A0A287RXT6 (Proteasome subunit beta type) in Hordeum vulgare

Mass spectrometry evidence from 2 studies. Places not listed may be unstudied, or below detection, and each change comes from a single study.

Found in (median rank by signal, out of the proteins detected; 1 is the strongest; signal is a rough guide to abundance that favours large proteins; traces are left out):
- root tip	rank 720 of 3900 (1 study)
- root	rank 550 of 1900 (1 study)
- shoot	rank 810 of 1800 (1 study)